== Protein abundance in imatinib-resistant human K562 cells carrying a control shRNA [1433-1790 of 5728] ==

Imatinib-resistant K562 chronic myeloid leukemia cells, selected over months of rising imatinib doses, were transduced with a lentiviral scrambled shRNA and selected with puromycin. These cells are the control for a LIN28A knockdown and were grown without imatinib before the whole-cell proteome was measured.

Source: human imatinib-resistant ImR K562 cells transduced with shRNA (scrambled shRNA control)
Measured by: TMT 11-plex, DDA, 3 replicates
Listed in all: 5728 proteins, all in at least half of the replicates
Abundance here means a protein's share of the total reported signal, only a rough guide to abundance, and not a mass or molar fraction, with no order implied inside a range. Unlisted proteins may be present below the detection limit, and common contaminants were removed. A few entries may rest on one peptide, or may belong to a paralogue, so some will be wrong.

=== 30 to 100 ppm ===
ABCB7
ACACA
ACO1
ACOX1
ACP1
ACTR1A
ACTR3
ACYP1
AFDN
AGO2
AGPS
AHNAK
AIMP2
AK4
ALDH1A2
ALDH1B1
ALDH5A1
ANXA6
AP1M1
AP3M1
AP3S1
APOBEC3B
ARHGAP1
ARHGDIA
ARL3
ARL8B
ARMC1
ARMC10
ASF1A
ATG3
ATP2B4
ATP5F1E
ATP5MC1
ATP6V0D1
AUP1
BROX
C11orf68
C11orf98
C1orf167
CA1
CA8
CALB1
CAPNS1
CASP6
CAVIN1
CBFB
CCDC6
CCDC86
CD46
CDC123
CDC23
CDC34
CDC42EP4
CDC45
CEBPZ
CENPF
CEP170
CHD1L
CHID1
CIAO1
CISD1
CLPP
CLPX
CNP
COPG1
COPG2
COPS8
CPSF6
CSTF1
CTR9
CUL2
CYFIP1
CYRIB
CZIB
DAD1
DCUN1D5
DDAH2
DDX23
DDX24
DDX42
DDX47
DHCR24
DIMT1
DIS3
DMXL1
DNAAF5
DNAJC11
DNAJC19
DNAJC2
DR1
DRG1
DTYMK
EEF1A2
EIF2B2
EIF2B3
EIF2B4
ELAC2
EMD
ENSA
EPS15
ERO1A
EXOSC4
EXOSC7
FAM162A
FAM3C
FAM50A
FBXL18
FHOD1
FKBP2
FLOT1
FN3K
GALNT2
GNB2
GNL2
GORASP2
GPD2
GPX4
GTF2I
GUSB
GYG1
HACD3
HBS1L
HDAC1
HDHD2
HMGA2
HMGB3
HSD17B11
HTATSF1
IDE
IDH3B
IK
IMPA1
IPO11
JPT2
KPNA6
LACTB2
LAMTOR1
LARS2
LAS1L
LIG1
LRRC40
LSG1
LYPLAL1
LYRM7
MAGEB1
MAIP1
MAPRE2
MAT2B
MBOAT7
MDC1
MDN1
MEMO1
MESD
METAP2
MPHOSPH10
MRE11
MRPL14
MRPL3
MRPL46
MRPS2
MRPS22
MRPS28
MRPS31
MRPS9
MRRF
MTHFD2
MTX1
MYADM
NAT1
NCAPG
NCKAP1
NCLN
NDUFA12
NDUFAF2
NDUFB1
NDUFB11
NFS1
NHERF1
NIFK
NIP7
NIPSNAP2
NKRF
NOL10
NOL11
NOL9
NOP14
NOSIP
NQO1
NRBP1
NRDC
NSUN5
NTPCR
NUCB1
NUDT3
NUP37
NUP50
OGDH
OGT
ORC4
OTUD6B
OXA1L
PACSIN2
PAF1
PAPSS1
PBDC1
PDCD11
PDS5A
PDXDC1
PDXK
PEPD
PFDN1
PFDN2
PHKA2
PIN1
PITRM1
PKLR
PKP3
PLD3
PLEKHF2
PLOD3
POLR2A
POLR2E
POLR2G
POLRMT
PPIL1
PPIL2
PPP1R14B
PPP2R5A
PPP3CA
PPP6R3
PRIM1
PRKCB
PRPF3
PRPF31
PRPSAP2
PRRC2A
PSMB2
PSMB7
PSMF1
PTMA
PTMS
PTPN23
PUM3
PUS1
PUS7
PYGB
PYGL
QDPR
QPRT
RAB11B
RAB1B
RAB32
RAB3GAP2
RAD23A
RAE1
RAP2B
RBM12B
RBM15
RCOR1
RER1
RHOT2
RIF1
RMDN1
RPAP3
RPRD1B
RPS15
RPS29
RRBP1
RRP1
RRP1B
RSU1
SAMSN1
SART1
SBNO1
SCFD1
SCP2
SDAD1
SEC61B
SEH1L
SEPHS1
SF3B5
SF3B6
SH3BGRL
SH3GL1
SHQ1
SLC25A10
SLC25A24
SMIM12
SNAP23
SNX6
SPEN
SPTA1
SRP9
SRSF10
STAT1
STAT3
STT3B
STUB1
STX7
STXBP3
SUCLA2
SUMO2
SUPT4H1
SUPV3L1
SURF4
SURF6
TAOK3
TBL1XR1
TBL3
TCEA1
TFIP11
TGM2
THOC5
TMA16
TMOD3
TMX3
TOMM34
TPP1
TPP2
TPX2
TRAPPC3
TRAPPC4
TRMT1
TRPV2
TSR1
TTI2
TTLL12
TUBB6
TUBG1
TXNL4A
TYMS
UBQLN1
UBXN1
UBXN7
UFC1
UFL1
UNC13D
USP10
USP39
UTP11
UTP14A
UTP18
UTP20
VAMP7
WASHC1
WDR18
WDR44
WDR75
XPO6
XRN2
YARS2
YME1L1
YTHDF2
ZC3H11A
ZC3HAV1
ZMAT2
ZNF326
ZRANB2